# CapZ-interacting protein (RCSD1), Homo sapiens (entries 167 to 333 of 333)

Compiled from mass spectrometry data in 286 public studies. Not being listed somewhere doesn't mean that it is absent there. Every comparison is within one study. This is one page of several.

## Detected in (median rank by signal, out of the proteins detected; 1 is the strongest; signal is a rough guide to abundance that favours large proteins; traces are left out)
- urinary bladder | no. 3000 of 4600 (1 study)
- MDA-MB-231 cells | no. 4200 of 8500 (6 studies, 2600 to 5700)
- DKFZ-BT66 cells | no. 3500 of 5700 (1 study)
- H460 cells | no. 4000 of 6500 (1 study)
- ovarian tumor | no. 4400 of 7300 (1 study)
- ME-1 cells | no. 3900 of 5800 (1 study)
- SET-2 cells | no. 4000 of 5900 (1 study)
- liver sinusoidal endothelial cells | no. 4400 of 6800 (1 study)
- THP-1 macrophages (Homo sapiens with Vaccinia virus) | no. 4600 of 7200 (1 study)
- jejunal enterocytes | no. 4300 of 6200 (1 study)
- liver metastasis | no. 4600 of 7000 (1 study)
- MDA-MB-468 cells | no. 4600 of 6700 (1 study)
- mesenchymal stem cells | no. 5000 of 7500 (1 study)
- cultured cancer cells | no. 5300 of 8300 (1 study)
- pancreatic neuroendocrine neoplasm | no. 4900 of 7000 (1 study)

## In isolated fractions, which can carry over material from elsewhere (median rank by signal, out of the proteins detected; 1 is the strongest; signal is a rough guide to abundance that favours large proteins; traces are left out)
- neutrophils, cytosol | no. 310 of 1500 (1 study)
- MDS-L cells, nucleus | no. 510 of 2400 (1 study)
- Jurkat cells, extracellular vesicles | no. 740 of 4600 (1 study)

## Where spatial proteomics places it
- cytosol | THP-1 cells, iPSC-CMs

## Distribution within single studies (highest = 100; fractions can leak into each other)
- haematopoietic and lymphoid cancer cell lines 100, urinary tract cancer cells 5, breast cancer cell lines 5, liver cancer cell lines 4, down to thyroid cancer cells 2
- MDA-MB-231 cells 100, MDA-MB-468 cells 46, HCC2157 cells 25, HCC1937 cells 23, down to BT-549 cells 20
- Kupffer cells 100, liver sinusoidal endothelial cells 8
- SUP-B15 cells cell surface 100, KOPN-8 cells cell surface 78, BEL-1 cells cell surface 68, REH cells cell surface 51, down to RS4;11 cells cell surface 20
- RS4;11 cells 100, OCI-AML2 cells 83, PL-21 cells 67, MM1 cells 58, down to HL-60 cells 1
- 380 cells 100, MHH-CALL-3 cells 94, KOPN-8 cells 93, COG-LL-355h cells 92, down to MOLT-4 cells 28
- Jurkat cells 100, CAL-33 cells 7, SK-N-AS cells 5, HEK293T cells 5
- Jurkat cells 100, K562 cells 95
- NOMO-1 cells 100, K562 cells 53, MOLM-16 cells 25

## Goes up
- human ASC/TERT1 adipose-derived mesenchymal stem cells carrying an empty vector | osteogenic induction for 14 days vs growth medium (day 0), mock control cells | quantified only in mock day 14 (n=3)
- chromatin fraction of human BLaER1 cells | 24 h after induction vs uninduced, both DMSO vehicle | 2.6× (n=3)
- large extracellular vesicles isolated from blood plasma of healthy adults | 7 days storage vs immediate processing, citrate tube | quantified only in Citrate 7 d (n=3)
- engineered cardiac microtissues from human embryonic stem cell-derived cardiomyocytes and fibroblasts | hESC-macrophage engraftment vs no macrophages, day 3 | 1.6× (n=7)
- embryoid bodies differentiated from human HS980 embryonic stem cells vs human HS980 embryonic stem cells | embryoid body differentiation vs undifferentiated stem cells | 2.7× (n=3)
- human HL-60 acute myeloid leukemia cells | venetoclax-azacitidine resistant subline vs parental | 2.4× (n=4)
- human iPSC-derived cardiomyocytes | day 60 vs day 5 of maturation, wild type | quantified only in WT day 60 flat (n=3)
- human iPSC-derived cardiomyocytes | day 60 vs day 5 of maturation, cTnC D65A mutant | quantified only in D65A day 60 flat (n=3)
- human induced pluripotent stem cells differentiated into keratinocytes in culture | day 17 of differentiation vs day 0 | quantified only in Day 17 (n=5)
- human imatinib-resistant ImR K562 cells transduced with shRNA | LIN28A shRNA knockdown vs scrambled shRNA | 2.4× (n=3)
- RNA-crosslinked protein interphase (OOPS) from human KU812 cells | RUNX1 depletion vs control | 1.5× (n=3)
- formalin-fixed paraffin-embedded liver tissue from patients with hepatocellular carcinoma | lymphocyte-rich hepatocellular carcinoma vs adjacent normal tissue | 2.5× (n=13)
- RIPA-soluble protein fraction of human liver tissue | severe alcohol-related hepatitis vs healthy liver | 2.1× (n=11)
- human MDA-MB-231 triple-negative breast cancer cells | radioresistant vs parental (radiosensitive) | quantified only in radioresistant (n=3)
- monocyte-derived myeloid cells from healthy human blood donors | CAF-induced MDSC vs immature dendritic cells | 2.1× (n=3)
- primary human myotubes differentiated in culture from skeletal muscle myoblasts in serum-free medium | IGF1 supplementation vs none, day 3 of differentiation | 2.8× (n=4)
- primary human myotubes differentiated in culture from skeletal muscle myoblasts in serum-free medium | IGF1 supplementation vs none, day 5 of differentiation | 2.3× (n=4)
- primary human myotubes differentiated in culture from skeletal muscle myoblasts in serum-free medium | IGF1 supplementation vs none, day 7 of differentiation | 1.9× (n=4)
- primary human myotubes differentiated in culture from skeletal muscle myoblasts in serum-free medium | IGF1 supplementation vs none, day 8 of differentiation | 1.7× (n=4); this study has 4 more such comparisons
- sonicate fluid from arthroplasty components removed at revision surgery from people | periprosthetic joint infection vs non-infectious arthroplasty failure | 2.3× (n=24)
- culture supernatant of human THP-1 cells | TNF plus cycloheximide (24 h) vs before treatment | 1.6× (n=4)
- human naive pluripotent stem cells differentiated in 2D culture toward trophectoderm | 2% DMSO vs N2B27 medium without DMSO | 2.7×

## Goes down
- human ALL-SIL T-cell acute lymphoblastic leukemia cells | triciribine (6 h) vs DMSO (6 h) | 1.3× (n=4)
- primary B cells isolated from human peripheral blood and cultured | EBV infection (2 days) vs uninfected | 1.7× (n=3)
- primary B cells isolated from human peripheral blood and cultured | EBV infection (4 days) vs uninfected | 2.9× (n=3)
- primary B cells isolated from human peripheral blood and cultured | EBV infection (7 days) vs uninfected | 3× (n=3)
- primary B cells isolated from human peripheral blood and cultured | EBV infection (14 days) vs uninfected | 3.8× (n=3)
- primary B cells isolated from human peripheral blood and cultured | EBV infection (28 days) vs uninfected | 3.7× (n=3)
- chromatin fraction of human BLaER1 cells | ML-792 (SUMOi) vs DMSO, 24 h after induction | 1.6× (n=3)
- human CD4+ T cells isolated from peripheral blood | anti-CD3/CD28 activation (12 h) vs unstimulated | 2.1× (n=3)
- primary chronic lymphocytic leukemia B cells from peripheral blood of patients, cultured ex vivo | 1 h after BCR stimulation vs before stimulation | 1.8× (n=6)
- primary chronic lymphocytic leukemia B cells from peripheral blood of patients, cultured ex vivo | 7 h after BCR stimulation vs before stimulation | 1.9× (n=6)
- primary chronic lymphocytic leukemia B cells from peripheral blood of patients, cultured ex vivo | 12 h after BCR stimulation vs before stimulation | 1.8× (n=6)
- primary chronic lymphocytic leukemia B cells from peripheral blood of patients, cultured ex vivo | 24 h after BCR stimulation vs before stimulation | 1.9× (n=6); this study has 2 more such comparisons
- human induced pluripotent stem cells differentiated into keratinocytes in culture | passage 0 vs day 17 of differentiation | 2.7× (n=5)
- human JeKo-1 mantle cell lymphoma cells with CRISPR activation | CTL019 CAR-T cells (3 days) vs no CAR-T cells, non-targeting control | 2.1× (n=3)
- human K562 chronic myeloid leukemia cells and their imatinib-resistant derivative ImR | imatinib-resistant ImR vs parental K562, both drug-free | 3.8× (n=4)
- monocyte-derived myeloid cells from healthy human blood donors vs monocytes from healthy human blood donors | M1 macrophages vs monocytes | 4× (n=3)
- monocyte-derived myeloid cells from healthy human blood donors vs monocytes from healthy human blood donors | M2 macrophages vs monocytes | 5.2× (n=3)
- IL-2 expanded human MAIT cells isolated from blood and cultured | stimulation (anti-CD3/CD28, IL-12, IL-18, 18 h) vs IL-2 only | 2× (n=4)
- human MDA-MB-231 breast cancer cells | palbociclib (7 days) vs DMSO, in serum-containing medium | 1.4× (n=2)
- human MDA-MB-231 breast cancer cells | palbociclib (7 days) vs DMSO, serum-free medium for the last 24 h | 1.5× (n=3)
- in vitro stimulated primary human T cells | chronic vs acute stimulation at day 6 | 2.6× (n=3)
- in vitro stimulated primary human T cells | chronic vs acute stimulation at day 8 | 3.7× (n=3)
- undifferentiated human THP-1 monocytic cells | 20 nm ammonium gold nanoparticles (15 µg/mL, 24 h) vs untreated | 1.6× (n=3)
- human wild-type THP-1 cells | PMA (24 h) vs untreated | 1.8× (n=4)
- human CAPN2-knockout THP-1 cells | PMA (24 h) vs untreated, in CAPN2 knockout cells | 1.8× (n=4)
- PMA-differentiated human THP-1 macrophages vs human THP-1 cells | PMA-differentiated M0 macrophages vs undifferentiated THP-1 monocytes | 2.5× (n=3)
- human U937 promonocytic cells | DON plus prostratin vs untreated | 1.3× (n=3)

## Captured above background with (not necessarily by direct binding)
- streptavidin pull-downs of biotinylated proteins from human Jurkat T cells | Kv1.3-TurboID fusion pull-down vs non-TurboID control pull-down | quantified only in Kv1.3-TurboID (n=3)
- streptavidin pull-downs from human NB4 promyelocytic leukemia cells differentiated with ATRA for 7 days | BirA-KINDLIN3 vs wild type, both with biotin | quantified only in BirA-KINDLIN3 + biotin (n=3)

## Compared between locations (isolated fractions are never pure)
- Homo sapiens CD4+ T cells | nucleus vs cytosol, resting cells | 3.7× lower (n=3)
- Homo sapiens CD4+ T cells | membrane/organelle fraction vs cytosol, resting cells | 3.1× lower (n=3)
- Homo sapiens | CD8+ T cells vs B cells | 2.7× lower (n=4)
- Homo sapiens | monocytes vs CD8+ T cells | 2.5× higher (n=4)
- Homo sapiens | skull vs pelvis | 1.8× higher (n=15)

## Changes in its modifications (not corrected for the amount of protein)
- S105 phosphorylation (Q6JBY9): human BT-474 cells | 10% serum (10 min) vs untreated | 9.6× lower (n=4)
- S105 phosphorylation (Q6JBY9): mononuclear cells from acute myeloid leukemia patient blood, snap-frozen | overnight delay vs direct processing, both snap-frozen | 18× higher (n=2)
- S105 phosphorylation (Q6JBY9): human MM.1S multiple myeloma cells | 18 nM carfilzomib (24 h) vs DMSO | 12× higher (n=3)
- S105 phosphorylation (Q6JBY9): human skin-derived mast cells cultured from skin | SCF (8 min) vs untreated | quantified only in SCF 8 min (n=3)
- S105 phosphorylation (Q6JBY9): human skin-derived mast cells cultured from skin | SCF (30 min) vs untreated | quantified only in SCF 30 min (n=3)
- S105 phosphorylation (Q6JBY9): human skin-derived mast cells cultured from foreskin tissue | SCF (8 min) vs untreated | quantified only in SCF 8 min (n=3)
- S105 phosphorylation (Q6JBY9): human skin-derived mast cells cultured from foreskin tissue | SCF (30 min) vs untreated | quantified only in SCF 30 min (n=3)
- S105 phosphorylation (Q6JBY9): CMAS knockout THP-1 macrophages stimulated with LPS | lipid-tethered Siglec-9 glycopolypeptide vs vehicle, both with LPS for 5 min | 1.7× higher (n=3)
- S108 phosphorylation (Q6JBY9): human BT-474 cells | 10% serum (10 min) vs untreated | 9.6× lower (n=4)
- S108 phosphorylation (Q6JBY9): mononuclear cells from acute myeloid leukemia patient blood, snap-frozen | overnight delay vs direct processing, both snap-frozen | 17× higher (n=2)
- S108 phosphorylation (Q6JBY9): human skin-derived mast cells cultured from skin | SCF (30 min) vs untreated | quantified only in SCF 30 min (n=3)
- S108 phosphorylation (Q6JBY9): human skin-derived mast cells cultured from skin | SCF (8 min) vs untreated | 9.5× higher (n=3)
- S108 phosphorylation (Q6JBY9): human skin-derived mast cells cultured from foreskin tissue | SCF (30 min) vs untreated | quantified only in SCF 30 min (n=3)
- S108 phosphorylation (Q6JBY9): CMAS knockout THP-1 macrophages stimulated with LPS | lipid-tethered Siglec-9 glycopolypeptide vs vehicle, both with LPS for 5 min | 1.5× lower (n=3)
- S116 phosphorylation (Q6JBY9): human primary CD8+ T cells | prostaglandin E2 vs untreated | 3.2× lower (n=5)
- S116 phosphorylation (Q6JBY9): left ventricle myocardium of adult humans | advanced heart failure vs non-failing control | 1.8× lower (n=8)
- S116 phosphorylation (Q6JBY9): human ML-1 cells | 10% serum (10 min) vs untreated | 530× lower (n=4)
- S116 phosphorylation (Q6JBY9): human MM.1S multiple myeloma cells | z-VAD-FMK added to carfilzomib vs carfilzomib alone | 1.6× lower (n=3)
- S120 phosphorylation (Q6JBY9): mononuclear cells from acute myeloid leukemia patient blood, snap-frozen | overnight delay vs direct processing, both snap-frozen | 2.5× higher (n=2)
- S120 phosphorylation (Q6JBY9): human skin-derived mast cells cultured from foreskin tissue | SCF (8 min) vs untreated | quantified only in SCF 8 min (n=3)
- S120 phosphorylation (Q6JBY9): CMAS knockout THP-1 macrophages stimulated with LPS | lipid-tethered Siglec-9 glycopolypeptide vs vehicle, both with LPS for 5 min | 1.5× lower (n=3)
- S123 phosphorylation (Q6JBY9): human BL-2 Burkitt lymphoma cells | 30 min anti-IgM stimulation vs unstimulated, both with DMSO solvent | 1.5× higher (n=2)
- S126 phosphorylation (Q6JBY9): human ML-1 cells | 10% serum (10 min) vs untreated | 16× lower (n=4)
- S127 phosphorylation (Q6JBY9): human BL-2 Burkitt lymphoma cells | 30 min anti-IgM stimulation vs unstimulated, both with DMSO solvent | 1.5× higher (n=2)
- S127 phosphorylation (Q6JBY9): human primary CD8+ T cells | prostaglandin E2 vs untreated | 2.7× lower (n=5)
- S127 phosphorylation (Q6JBY9): mononuclear cells from acute myeloid leukemia patient blood, snap-frozen | overnight delay vs direct processing, both snap-frozen | 11× higher (n=2)
- S127 phosphorylation (Q6JBY9): human ML-1 cells | 10% serum (10 min) vs untreated | 3.1× higher (n=4)
- S135 phosphorylation (Q6JBY9): human BL-2 Burkitt lymphoma cells | 30 min anti-IgM stimulation vs unstimulated, both with DMSO solvent | 1.6× higher (n=2)
- S177 phosphorylation (Q6JBY9): human BL-2 Burkitt lymphoma cells | 30 min anti-IgM stimulation vs unstimulated, both with DMSO solvent | 1.5× higher (n=2)
- S177 phosphorylation (Q6JBY9): human primary CD8+ T cells | prostaglandin E2 vs untreated | 2.7× higher (n=5)
- S177 phosphorylation (Q6JBY9): human Jurkat T cells | activation for 15 min vs unstimulated | 3.3× higher (n=3)
- S177 phosphorylation (Q6JBY9): human Jurkat T cells | activation for 6 h vs unstimulated | 3.4× higher (n=3)
- S177 phosphorylation (Q6JBY9): human Jurkat T cells | activation for 18 h vs unstimulated | 2.8× higher (n=3)
- S177 phosphorylation (Q6JBY9): mononuclear cells from acute myeloid leukemia patient blood, snap-frozen | overnight delay vs direct processing, both snap-frozen | 4.6× higher (n=2)
- S177 phosphorylation (Q6JBY9): human ML-1 cells | 10% serum (10 min) vs untreated | 2.9× higher (n=4)
- S177 phosphorylation (Q6JBY9): human MM.1S multiple myeloma cells | 18 nM carfilzomib (24 h) vs DMSO | 7.3× higher (n=3)
- S179 phosphorylation (Q6JBY9): CMAS knockout THP-1 macrophages stimulated with LPS | lipid-tethered Siglec-9 glycopolypeptide vs vehicle, both with LPS for 5 min | 1.4× higher (n=3)
- S216 phosphorylation (Q6JBY9): left ventricle myocardium of adult humans | advanced heart failure vs non-failing control | 2.2× higher (n=8)
- S216 phosphorylation (Q6JBY9): human Jurkat T cells | activation for 18 h vs unstimulated | 2.3× higher (n=3)
- S216 phosphorylation (Q6JBY9): mononuclear cells from acute myeloid leukemia patient blood, snap-frozen | overnight delay vs direct processing, both snap-frozen | 4.7× higher (n=2)
- S216 phosphorylation (Q6JBY9): human MM.1S multiple myeloma cells | 18 nM carfilzomib (24 h) vs DMSO | 4.4× higher (n=3)
- S216 phosphorylation (Q6JBY9): human skin-derived mast cells cultured from skin | SCF (8 min) vs untreated | 2.3× higher (n=3)
- S216 phosphorylation (Q6JBY9): human skin-derived mast cells cultured from skin | SCF (30 min) vs untreated | 3.4× higher (n=3)
- S216 phosphorylation (Q6JBY9): human skin-derived mast cells cultured from foreskin tissue | SCF (8 min) vs untreated | 2.3× higher (n=3)
- S216 phosphorylation (Q6JBY9): human skin-derived mast cells cultured from foreskin tissue | SCF (30 min) vs untreated | 3.4× higher (n=3)
- S242 phosphorylation (Q6JBY9): human MM.1S multiple myeloma cells | 18 nM carfilzomib (24 h) vs DMSO | 4× higher (n=3)
- S244 phosphorylation (Q6JBY9): human BL-2 Burkitt lymphoma cells | 30 min anti-IgM stimulation vs unstimulated, both with DMSO solvent | 1.4× higher (n=2)
- S244 phosphorylation (Q6JBY9): human MM.1S multiple myeloma cells | 18 nM carfilzomib (24 h) vs DMSO | 3.5× higher (n=3)
- S267 phosphorylation (Q6JBY9): human Jurkat T cells | activation for 15 min vs unstimulated | 2× higher (n=3)
- S267 phosphorylation (Q6JBY9): human Jurkat T cells | activation for 6 h vs unstimulated | 3.4× higher (n=3)
- S267 phosphorylation (Q6JBY9): human Jurkat T cells | activation for 18 h vs unstimulated | 3× higher (n=3)
- S268 phosphorylation (Q6JBY9): human BL-2 Burkitt lymphoma cells | 30 min anti-IgM stimulation vs unstimulated, both with DMSO solvent | 1.7× higher (n=2)
- S268 phosphorylation (Q6JBY9): human Jurkat T cells | activation for 15 min vs unstimulated | 2.2× higher (n=3)
- S268 phosphorylation (Q6JBY9): human Jurkat T cells | activation for 6 h vs unstimulated | 4.5× higher (n=3)
- S268 phosphorylation (Q6JBY9): human Jurkat T cells | activation for 18 h vs unstimulated | 4.2× higher (n=3)
- S268 phosphorylation (Q6JBY9): human skin-derived mast cells cultured from skin | SCF (30 min) vs untreated | quantified only in SCF 30 min (n=3)
- S268 phosphorylation (Q6JBY9): human skin-derived mast cells cultured from foreskin tissue | SCF (30 min) vs untreated | quantified only in SCF 30 min (n=3)
- S284 phosphorylation (Q6JBY9): human Jurkat T cells | activation for 15 min vs unstimulated | 2.5× higher (n=3)
- S284 phosphorylation (Q6JBY9): human Jurkat T cells | activation for 6 h vs unstimulated | 7× higher (n=3)
- S284 phosphorylation (Q6JBY9): human Jurkat T cells | activation for 18 h vs unstimulated | 5.6× higher (n=3)
- S284 phosphorylation (Q6JBY9): mononuclear cells from acute myeloid leukemia patient blood, snap-frozen | overnight delay vs direct processing, both snap-frozen | 3.8× higher (n=2)
- S333 phosphorylation (Q6JBY9): human MM.1S multiple myeloma cells | 18 nM carfilzomib (24 h) vs DMSO | 26× higher (n=3)
- S333 phosphorylation (Q6JBY9): human PANC-1 pancreatic carcinoma cells | vvDD-IL2 vaccinia virus infection vs mock | 3.2× higher (n=4)
- S333 phosphorylation (Q6JBY9): human U937 cells (control clones) | TNF plus Smac mimetic plus IDN-6556 vs TNF plus Smac mimetic (3 h) | 3.3× lower (n=7)
- S351 phosphorylation (Q6JBY9): human Jurkat T cells | activation for 18 h vs unstimulated | 1.8× higher (n=3)
- S68 phosphorylation (Q6JBY9): human BL-2 Burkitt lymphoma cells | 30 min anti-IgM stimulation vs unstimulated, both with DMSO solvent | 2× higher (n=2)
- S68 phosphorylation (Q6JBY9): mononuclear cells from acute myeloid leukemia patient blood, snap-frozen | overnight delay vs direct processing, both snap-frozen | 15× higher (n=2)
- S68 phosphorylation (Q6JBY9): human skin-derived mast cells cultured from skin | SCF (30 min) vs untreated | 2.7× higher (n=3)
- S68 phosphorylation (Q6JBY9): human skin-derived mast cells cultured from foreskin tissue | SCF (30 min) vs untreated | 2.7× higher (n=3)
- S68 phosphorylation (Q6JBY9): CMAS knockout THP-1 macrophages stimulated with LPS | soluble Siglec-9 glycopolypeptide vs vehicle, both with LPS for 5 min | 1.4× higher (n=3)
- S68 phosphorylation (Q6JBY9): CMAS knockout THP-1 macrophages stimulated with LPS | lipid-tethered Siglec-9 glycopolypeptide vs vehicle, both with LPS for 5 min | 3.3× higher (n=3)
- S82 phosphorylation (Q6JBY9): human BL-2 Burkitt lymphoma cells | 30 min anti-IgM stimulation vs unstimulated, both with DMSO solvent | 2.6× higher (n=2)
- S82 phosphorylation (Q6JBY9): CMAS knockout THP-1 macrophages stimulated with LPS | lipid-tethered Siglec-9 glycopolypeptide vs vehicle, both with LPS for 5 min | 2.3× higher (n=3)
- S83 phosphorylation (Q6JBY9): human BL-2 Burkitt lymphoma cells | 30 min anti-IgM stimulation vs unstimulated, both with DMSO solvent | 4.1× higher (n=2)
- S83 phosphorylation (Q6JBY9): human Jurkat T cells | activation for 15 min vs unstimulated | 2.5× higher (n=3)
- S83 phosphorylation (Q6JBY9): human Jurkat T cells | activation for 6 h vs unstimulated | 1.9× higher (n=3)
- S83 phosphorylation (Q6JBY9): human Jurkat T cells | activation for 18 h vs unstimulated | 2.1× higher (n=3)
- S83 phosphorylation (Q6JBY9): mononuclear cells from acute myeloid leukemia patient blood, snap-frozen | overnight delay vs direct processing, both snap-frozen | 11× higher (n=2)
- S83 phosphorylation (Q6JBY9): human MM.1S multiple myeloma cells | 18 nM carfilzomib (24 h) vs DMSO | 5.9× higher (n=3)
- S83 phosphorylation (Q6JBY9): CMAS knockout THP-1 macrophages stimulated with LPS | soluble Siglec-9 glycopolypeptide vs vehicle, both with LPS for 5 min | 1.5× higher (n=3)
- S83 phosphorylation (Q6JBY9): CMAS knockout THP-1 macrophages stimulated with LPS | lipid-tethered Siglec-9 glycopolypeptide vs vehicle, both with LPS for 5 min | 2.7× higher (n=3)
- T124 phosphorylation (Q6JBY9): human BL-2 Burkitt lymphoma cells | 30 min anti-IgM stimulation vs unstimulated, both with DMSO solvent | 1.5× higher (n=2)
- T124 phosphorylation (Q6JBY9): human MM.1S multiple myeloma cells | 18 nM carfilzomib (24 h) vs DMSO | 8.3× higher (n=3)